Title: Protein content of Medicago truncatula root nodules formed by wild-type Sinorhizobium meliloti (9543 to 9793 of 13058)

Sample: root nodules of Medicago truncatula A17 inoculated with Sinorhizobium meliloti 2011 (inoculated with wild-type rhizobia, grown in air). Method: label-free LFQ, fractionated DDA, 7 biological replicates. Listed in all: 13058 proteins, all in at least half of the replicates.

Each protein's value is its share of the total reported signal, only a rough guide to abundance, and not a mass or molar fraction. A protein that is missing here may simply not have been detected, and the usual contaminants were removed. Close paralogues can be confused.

rank	gene_or_accession	description	organism	amount (ppm)
9543	25495896	Putative nuclear factor related to kappa-B-binding protein	Medicago truncatula	8
9544	11418485	Exo-polyalpha-D-galacturonosidase-like protein	Medicago truncatula	8
9545	11427815	Putative beta-lactamase transcription factor MYB family	Medicago truncatula	8
9546	G7LJD6	CTP synthase	Medicago truncatula	8
9547	ID:35973311	hypothetical protein	Sinorhizobium meliloti	8
9548	NF-YB6	Nuclear transcription factor Y protein	Medicago truncatula	8
9549	25479942	Peptidyl serine alpha-galactosyltransferase	Medicago truncatula	8
9550	11439832	Papain family cysteine protease	Medicago truncatula	7.9
9551	ID:35968577	Putative ferredoxin reductase	Sinorhizobium meliloti	7.9
9552	11409703	Transmembrane protein, putative	Medicago truncatula	7.9
9553	25488847	Methyltransferase	Medicago truncatula	7.9
9554	tlpA	Putative thiol:disulfide interchange redox-active center transmembrane protein	Sinorhizobium meliloti	7.9
9555	25490984	Putative Rab3 GTPase-activating protein catalytic subunit	Medicago truncatula	7.9
9556	25484017	E3 ubiquitin-protein ligase	Medicago truncatula	7.9
9557	I3SPV4	Uncharacterized protein	Medicago truncatula	7.9
9558	ID:35968542	Putative spermidine/putrescine transport system permease ABC transporter	Sinorhizobium meliloti	7.9
9559	A0A072VBC2	DUF2146 family protein	Medicago truncatula	7.9
9560	MTR_6g055160	Nodule Cysteine-Rich (NCR) secreted peptide	Medicago truncatula	7.9
9561	25491492	Putative S-phase kinase-associated protein	Medicago truncatula	7.9
9562	A2Q5X5	DNA-directed RNA polymerase I subunit rpa43	Medicago truncatula	7.9
9563	25484508	Peroxidase	Medicago truncatula	7.9
9564	11427488	Putative alpha/Beta hydrolase	Medicago truncatula	7.9
9565	11422224	Zinc finger (Ran-binding) family protein	Medicago truncatula	7.9
9566	MTR_4g057605	Methyltransferase 21D-like protein	Medicago truncatula	7.9
9567	25493910	Hexosyltransferase	Medicago truncatula	7.9
9568	11421224	Putative aminoacyltransferase, E1 ubiquitin-activating enzyme	Medicago truncatula	7.9
9569	11416371	OTU-like cysteine protease	Medicago truncatula	7.9
9570	ID:35965893	putative permease	Sinorhizobium meliloti	7.9
9571	A0A072TP65	Subtilisin-like serine protease	Medicago truncatula	7.9
9572	11432519	LURP-one-like protein	Medicago truncatula	7.9
9573	11410008	Cyclin-dependent kinase	Medicago truncatula	7.9
9574	25499259	Putative Root UVB sensitive family	Medicago truncatula	7.9
9575	11409778	NADH-cytochrome b5 reductase	Medicago truncatula	7.9
9576	fabG2	putative 3-oxoacyl-(acyl carrier protein) reductase	Sinorhizobium meliloti	7.9
9577	25501358	Glycosyltransferase	Medicago truncatula	7.9
9578	A0A072UGS9	Serine/Threonine kinase family protein	Medicago truncatula	7.9
9579	11411774	SNARE associated family protein	Medicago truncatula	7.9
9580	pccA	Putative propionyl-CoA carboxylase alpha chain	Sinorhizobium meliloti	7.9
9581	25494275	Metal-dependent phosphohydrolase	Medicago truncatula	7.9
9582	25491387	Putative SLC26A/SulP transporter	Medicago truncatula	7.9
9583	G7L8W6	Phosphatidylinositol 4-phosphate 5-kinase	Medicago truncatula	7.9
9584	11446017	Core-2/I-branching enzyme	Medicago truncatula	7.9
9585	25487088	Gibberellin 2-beta-dioxygenase 1	Medicago truncatula	7.9
9586	G7KQ17	Germin-like protein	Medicago truncatula	7.8
9587	ID:35935148	Putative phosphatase domain of dihydroxyacetone kinase	Sinorhizobium meliloti	7.8
9588	11415255	Plant/F1M20-13 protein	Medicago truncatula	7.8
9589	11422250	Kunitz type trypsin inhibitor / miraculin	Medicago truncatula	7.8
9590	G7K4K9	Cytochrome P450 family 72 protein	Medicago truncatula	7.8
9591	11442660	AT-hook motif nuclear-localized protein	Medicago truncatula	7.8
9592	25493437	Glycosyltransferase	Medicago truncatula	7.8
9593	11414237	DUF538 family protein	Medicago truncatula	7.8
9594	ID:35934798	Alcohol dehydrogenase	Sinorhizobium meliloti	7.8
9595	MTR_3g010190	Sec14p-like phosphatidylinositol transfer family protein	Medicago truncatula	7.8
9596	11438841	DnaJ heat shock family protein	Medicago truncatula	7.8
9597	A0A072UZK0	Global transcription factor group protein	Medicago truncatula	7.8
9598	11427000	INO80 complex subunit C	Medicago truncatula	7.8
9599	fdx	putative ferredoxin,2FE-2S FdII electron transport iron-sulfur protein	Sinorhizobium meliloti	7.8
9600	A0A072V9N1	Nuclear/nucleolar GTPase 2	Medicago truncatula	7.8
9601	25493586	Potassium transporter	Medicago truncatula	7.8
9602	25487273	Calcium-binding EF-hand protein	Medicago truncatula	7.8
9603	ID:35965657	Putative NAD(P)H dehydrogenase	Sinorhizobium meliloti	7.8
9604	G7JSS9	Protein transporter	Medicago truncatula	7.8
9605	MTR_0288s0020	Glycosyltransferase	Medicago truncatula	7.8
9606	MTR_2g084410	Putative Jas TPL-binding domain-containing protein	Medicago truncatula	7.8
9607	11426550	Protein yippee-like	Medicago truncatula	7.8
9608	A0A072VPG5	Transmembrane protein	Medicago truncatula	7.8
9609	11428961	ATP-dependent helicase BRM	Medicago truncatula	7.8
9610	G7I7H3	Protein translocase family protein	Medicago truncatula	7.8
9611	25493854	DUF538 family protein	Medicago truncatula	7.8
9612	MTR_5g072450	Nodule Cysteine-Rich (NCR) secreted peptide	Medicago truncatula	7.8
9613	11436803	DNA-directed RNA polymerase subunit	Medicago truncatula	7.8
9614	11429959	NOL1/NOP2/sun family protein	Medicago truncatula	7.8
9615	A0A072TTJ1	Autophagy-like protein	Medicago truncatula	7.8
9616	ID:35966430	Putative acyl-CoA synthase	Sinorhizobium meliloti	7.8
9617	ID:35921716	hypothetical protein	Sinorhizobium meliloti	7.8
9618	A0A072V7S2	ATP-dependent zinc metalloprotease FTSH protein	Medicago truncatula	7.8
9619	cpdB	putative 2,3-cyclic-nucleotide 2-phosphodiesterase precursor protein	Sinorhizobium meliloti	7.8
9620	11413511	Histone-lysine N-methyltransferase SUVR5-like protein	Medicago truncatula	7.8
9621	ID:35937121	Putative galactoside ABC transporter,periplasmic solute-binding protein	Sinorhizobium meliloti	7.8
9622	11410613	Cytochrome P450 family-dependent fatty acid hydroxylase	Medicago truncatula	7.8
9623	25494439	Uncharacterized protein	Medicago truncatula	7.8
9624	ID:35965978	putative transmembrane protein	Sinorhizobium meliloti	7.8
9625	25484108	E3 ubiquitin protein ligase	Medicago truncatula	7.8
9626	25492653	DRBM domain-containing protein	Medicago truncatula	7.8
9627	11413753	Aldehyde dehydrogenase	Medicago truncatula	7.8
9628	25484614	Disease resistance protein (CC-NBS-LRR class) family protein	Medicago truncatula	7.8
9629	25488025	Mediator of RNA polymerase II transcription subunit 33A	Medicago truncatula	7.8
9630	25493314	WAT1-related protein	Medicago truncatula	7.8
9631	25481914	Enhancer of polycomb-like transcription factor protein	Medicago truncatula	7.8
9632	A0A072VYL4	Pectin acetylesterase	Medicago truncatula	7.8
9633	25488137	Putative Longin-like domain-containing protein	Medicago truncatula	7.8
9634	ID:35965915	Hypothetical protein	Sinorhizobium meliloti	7.8
9635	11410138	Putative Ccc1 family protein	Medicago truncatula	7.8
9636	25486172	Ankyrin repeat 13C-like protein	Medicago truncatula	7.8
9637	25498702	Putative mitochondrial brown fat uncoupling protein	Medicago truncatula	7.8
9638	A0A072TWR4	Putative KH domain containing protein	Medicago truncatula	7.8
9639	25485356	Putative transferase	Medicago truncatula	7.8
9640	25492544	Cation diffusion facilitator family transporter	Medicago truncatula	7.8
9641	11411099	Putative transcription factor TFIIB	Medicago truncatula	7.8
9642	ID:35967168	hypothetical protein	Sinorhizobium meliloti	7.8
9643	ID:35935159	Glycerone kinase	Sinorhizobium meliloti	7.8
9644	G7KDL5	Sugar porter (SP) family MFS transporter	Medicago truncatula	7.8
9645	11405602	Putative chromatin regulator PHD family	Medicago truncatula	7.8
9646	11425153	Putative non-specific protein-tyrosine kinase RLK-Pelle-LRR-V family	Medicago truncatula	7.8
9647	A0A072UTP6	Pmr5/Cas1p GDSL/SGNH-like acyl-esterase family protein	Medicago truncatula	7.8
9648	A0A072U419	Endoplasmic reticulum metallopeptidase-like protein	Medicago truncatula	7.8
9649	B7FKL3	U3 small nucleolar RNA-associated protein 11	Medicago truncatula	7.7
9650	11433274	Guanine nucleotide-binding protein subunit gamma 2	Medicago truncatula	7.7
9651	25488722	Leguminosin group485 secreted peptide	Medicago truncatula	7.7
9652	G7KXG8	Cytochrome P450 family 709 protein	Medicago truncatula	7.7
9653	11424205	DUF639 family protein	Medicago truncatula	7.7
9654	A0A072VAE6	Putative S-adenosyl-L-methionine-dependent methyltransferase	Medicago truncatula	7.7
9655	MTR_2g015370	Calmodulin-binding protein	Medicago truncatula	7.7
9656	11426463	UDP-glucosyltransferase family protein	Medicago truncatula	7.7
9657	ID:35968754	Conserved hypothetical signal peptide protein	Sinorhizobium meliloti	7.7
9658	11420814	Phloem protein 2-B11	Medicago truncatula	7.7
9659	MTR_8g089310	LSD1-type zinc finger protein	Medicago truncatula	7.7
9660	11416907	Inner membrane OXA1-like protein	Medicago truncatula	7.7
9661	G7JKX4	Histone deacetylase	Medicago truncatula	7.7
9662	11407898	Putative sodium/solute symporter	Medicago truncatula	7.7
9663	ID:35968808	Hypothetical protein	Sinorhizobium meliloti	7.7
9664	G7I3N5	Catalytic/protein phosphatase type 2C	Medicago truncatula	7.7
9665	ID:35921728	hypothetical protein	Sinorhizobium meliloti	7.7
9666	11422191	ENTH/VHS family protein	Medicago truncatula	7.7
9667	25494393	Glycerol-3-phosphate acyltransferase	Medicago truncatula	7.7
9668	gtrB	Transcriptional regulator,GntR family	Sinorhizobium meliloti	7.7
9669	MTR_8g069400	Nucleotide-diphospho-sugar transferase family protein	Medicago truncatula	7.7
9670	11418544	Arp2/3 complex 34 kDa subunit	Medicago truncatula	7.7
9671	11425307	Uncharacterized protein	Medicago truncatula	7.7
9672	A2Q448	Beta-galactosidase	Medicago truncatula	7.7
9673	ID:35968247	Putative hydrolase	Sinorhizobium meliloti	7.7
9674	MTR_5g088337	Ribonuclease H superfamily polynucleotidyl transferase	Medicago truncatula	7.7
9675	11419827	Putative transcription factor SBP family	Medicago truncatula	7.7
9676	G7I3R5	Casein kinase I-like protein	Medicago truncatula	7.7
9677	A0A072UMH7	Putative uridine kinase	Medicago truncatula	7.7
9678	ID:35973401	L-sorbose dehydrogenase	Sinorhizobium meliloti	7.7
9679	11410237	Uncharacterized protein	Medicago truncatula	7.7
9680	ID:35920498	hypothetical protein	Sinorhizobium meliloti	7.7
9681	G7L4P7	Uncharacterized protein	Medicago truncatula	7.7
9682	ID:35965619	Putative acetyltransferase	Sinorhizobium meliloti	7.7
9683	ID:35935096	putative spermidine/putrescine ABC transporter,permease component	Sinorhizobium meliloti	7.7
9684	B7FHY0	Ribosomal protein L10 family protein	Medicago truncatula	7.7
9685	A0A072VQG3	Protein phosphatase 2C family protein	Medicago truncatula	7.7
9686	11426249	Fatty acyl-CoA synthetase family protein	Medicago truncatula	7.7
9687	pldB	putative lysophospholipase L2 protein	Sinorhizobium meliloti	7.6
9688	ID:35967079	hypothetical protein	Sinorhizobium meliloti	7.6
9689	ID:35935615	Putative transcriptional regulator	Sinorhizobium meliloti	7.6
9690	MTR_3g062340	NB-ARC domain disease resistance protein	Medicago truncatula	7.6
9691	G7KA22	Putative SLC26A/SulP transporter	Medicago truncatula	7.6
9692	11445925	Pectinesterase	Medicago truncatula	7.6
9693	lgt	putative prolipoprotein diacylglyceryl transferase	Sinorhizobium meliloti	7.6
9694	dapA3	Putative dihydrodipicolinate synthetase	Sinorhizobium meliloti	7.6
9695	11430185	Glutaredoxin C4	Medicago truncatula	7.6
9696	11442068	Uncharacterized protein	Medicago truncatula	7.6
9697	G7LEX1	Chromatin-remodeling complex ATPase chain	Medicago truncatula	7.6
9698	G7J3V6	Mediator of RNA polymerase II transcription subunit 30, putative	Medicago truncatula	7.6
9699	11413871	Kynurenine-oxoglutarate transaminase-like protein	Medicago truncatula	7.6
9700	A0A072VQ10	RING-type E3 ubiquitin transferase	Medicago truncatula	7.6
9701	25495825	Putative valine--tRNA ligase	Medicago truncatula	7.6
9702	A0A072VAG8	Putative E3 ubiquitin-protein ligase MARCH	Medicago truncatula	7.6
9703	A0A072V9J0	RNA polymerase II transcription factor B subunit 2	Medicago truncatula	7.6
9704	25498067	Iron-sulfur cluster biosynthesis family protein	Medicago truncatula	7.6
9705	11419128	BZIP family transcription factor	Medicago truncatula	7.6
9706	MTR_3g025880	Putative nucleotide-binding alpha-beta plait domain-containing protein	Medicago truncatula	7.6
9707	25493782	MYB-like transcription factor family protein	Medicago truncatula	7.6
9708	exoU	Glucosyltransferase	Sinorhizobium meliloti	7.6
9709	11417626	General transcription factor IIH subunit	Medicago truncatula	7.6
9710	MTR_2g087710	Ubiquitin carboxyl-terminal hydrolase	Medicago truncatula	7.6
9711	11414166	Phenylalanine ammonia-lyase	Medicago truncatula	7.6
9712	A0A072UVZ8	Tyrosine sulfotransferase-like protein	Medicago truncatula	7.6
9713	25501435	Putative ribosomal protein S5 domain 2-type	Medicago truncatula	7.6
9714	11427407	Putative glycine cleavage system H-protein/Simiate	Medicago truncatula	7.6
9715	A0A072VLC7	Tim17/Tim22/Tim23/Pmp24 family protein	Medicago truncatula	7.6
9716	ID:35969223	Putative permease transmembrane protein	Sinorhizobium meliloti	7.6
9717	25498508	DUF674 family protein	Medicago truncatula	7.6
9718	11423979	Putative transcription factor Hap3/NF-YB family	Medicago truncatula	7.6
9719	MTR_1g012590	UDP-sugar transporter-like protein	Medicago truncatula	7.6
9720	11415179	Cytosolic 5-nucleotidase III, putative	Medicago truncatula	7.6
9721	G7KWL3	Phosphatidylglycerolphosphate synthase	Medicago truncatula	7.6
9722	G7KKS5	Glycoside hydrolase family 1 protein	Medicago truncatula	7.6
9723	G7JBL9	2-oxoisovalerate dehydrogenase E1 component, alpha subunit	Medicago truncatula	7.6
9724	ID:35967509	Putative fatty-acid-CoA ligase	Sinorhizobium meliloti	7.6
9725	11422911	Putative RNA recognition motif domain, nucleotide-binding alpha-beta plait domain-containing protein	Medicago truncatula	7.6
9726	11425714	Galactose-binding protein	Medicago truncatula	7.6
9727	11415750	Trafficking protein particle complex subunit	Medicago truncatula	7.6
9728	phaA1	PH adaptation potassium efflux system transmembrane protein	Sinorhizobium meliloti	7.6
9729	MTR_4g068110	Reticulon-like protein	Medicago truncatula	7.6
9730	btuF	ABC transporter,periplasmic solute-binding protein	Sinorhizobium meliloti	7.6
9731	ID:35937300	Acyl-CoA dehydrogenase	Sinorhizobium meliloti	7.6
9732	G7LFV1	Receptor-like serine/threonine-protein kinase	Medicago truncatula	7.5
9733	MTR_3g009890	ARID/bright DNA-binding domain protein	Medicago truncatula	7.5
9734	11418160	Putative WEB family protein	Medicago truncatula	7.5
9735	11407000	Putative rmlC-like cupin domain-containing protein	Medicago truncatula	7.5
9736	11445171	Putative Phox domain, sorting nexin	Medicago truncatula	7.5
9737	25499396	Putative calcium/calmodulin-dependent protein kinase	Medicago truncatula	7.5
9738	11430059	Putative tetratricopeptide-like helical domain, chromatid cohesion factor MAU2	Medicago truncatula	7.5
9739	25493915	TMV-MP30 binding protein 2C, putative	Medicago truncatula	7.5
9740	11416430	Fructose-1,6-bisphosphatase	Medicago truncatula	7.5
9741	11416259	Glutathione S-transferase, amino-terminal domain protein	Medicago truncatula	7.5
9742	25482451	Methyltransferase	Medicago truncatula	7.5
9743	ID:35934626	ABC transporter,periplasmic solute-binding protein,induced by myo-inositol	Sinorhizobium meliloti	7.5
9744	25480870	50S ribosomal protein L6	Medicago truncatula	7.5
9745	11409052	Plant invertase/pectin methylesterase inhibitor	Medicago truncatula	7.5
9746	11420563	E3 ubiquitin-protein ligase PRT1-like protein	Medicago truncatula	7.5
9747	25485632	Serine/threonine phosphatase family, 2C domain protein	Medicago truncatula	7.5
9748	11416095	Alpha-galactosidase	Medicago truncatula	7.5
9749	G7JEV4	60S ribosomal protein L38A	Medicago truncatula	7.5
9750	11433563	Putative RNA recognition motif domain, nucleotide-binding alpha-beta plait domain-containing protein	Medicago truncatula	7.5
9751	ID:35973390	Transcription regulator LysR family	Sinorhizobium meliloti	7.5
9752	25482191	ATRAD3-like protein	Medicago truncatula	7.5
9753	A0A072ULK4	Carboxypeptidase	Medicago truncatula	7.5
9754	11416343	Uncharacterized protein	Medicago truncatula	7.5
9755	25490564	Putative transcription factor WD40-like family	Medicago truncatula	7.5
9756	25502459	Peptide-methionine (R)-S-oxide reductase	Medicago truncatula	7.5
9757	G7KWC4	Dirigent protein	Medicago truncatula	7.5
9758	ID:35934518	hypothetical protein	Sinorhizobium meliloti	7.5
9759	glcF	putative glycolate oxidase iron-sulfur subunit	Sinorhizobium meliloti	7.5
9760	exsE	Putative ABC transporter protein consisting of fused ATP-binding and permease components	Sinorhizobium meliloti	7.5
9761	ID:35968262	Putative ABC transporter,periplasmic component	Sinorhizobium meliloti	7.5
9762	G7L7M3	Inter-alpha-trypsin inhibitor heavy chain-like protein	Medicago truncatula	7.5
9763	11446924	Inositol polyphosphate multikinase	Medicago truncatula	7.5
9764	G7J9G6	Albumin I	Medicago truncatula	7.5
9765	ID:35936417	ABC transporter,permease component	Sinorhizobium meliloti	7.5
9766	iolB	Putative myo-inositol catabolism protein	Sinorhizobium meliloti	7.5
9767	25502022	Pathogenesis-related thaumatin family protein	Medicago truncatula	7.5
9768	11408286	Putative transcription factor interactor and regulator LIM family	Medicago truncatula	7.5
9769	ID:35968227	Substrate-binding periplasmic protein precursor	Sinorhizobium meliloti	7.5
9770	25487170	2OG-Fe(II) oxygenase family oxidoreductase	Medicago truncatula	7.5
9771	25484157	CLIP-associated protein	Medicago truncatula	7.5
9772	fixK1	FixK1 transcriptional regulator	Sinorhizobium meliloti	7.5
9773	MTR_4g083030	Methyltransferase	Medicago truncatula	7.5
9774	25498898	Beta-amylase	Medicago truncatula	7.4
9775	11429111	Putative F-box domain, leucine-rich repeat domain, L domain-containing protein	Medicago truncatula	7.4
9776	25485005	Putative transcription factor WD40-like family	Medicago truncatula	7.4
9777	ID:35917006	Putative plasmid stabilization system	Sinorhizobium meliloti	7.4
9778	11413060	B3 DNA-binding domain protein	Medicago truncatula	7.4
9779	11422681	Putative tRNA (Cytosine(34)-C(5))-methyltransferase	Medicago truncatula	7.4
9780	MTR_2g098160	Putative transcription regulator A20-like family	Medicago truncatula	7.4
9781	25485462	Putative Rad60/SUMO-like domain-containing protein	Medicago truncatula	7.4
9782	ID:35966466	hypothetical protein	Sinorhizobium meliloti	7.4
9783	G7IBS5	Putative transcription factor SBP family	Medicago truncatula	7.4
9784	MTR_1g029130	Hexosyltransferase	Medicago truncatula	7.4
9785	25484185	Putative transcription factor WD40-like family	Medicago truncatula	7.4
9786	25502163	Putative PMR5 domain, PC-Esterase	Medicago truncatula	7.4
9787	11415731	WRKY transcription factor	Medicago truncatula	7.4
9788	ID:35966845	Putative acetyltransferase	Sinorhizobium meliloti	7.4
9789	11443511	Spermidine hydroxycinnamoyl transferase	Medicago truncatula	7.4
9790	agpD	ABC-type alpha-galactoside transport system,duplicated ATPase component	Sinorhizobium meliloti	7.4
9791	11419239	Cytochrome P450 family 71 protein	Medicago truncatula	7.4
9792	25487128	Cytochrome P450 family 72 protein	Medicago truncatula	7.4
9793	rps8	Ribosomal protein S8	Medicago truncatula	7.4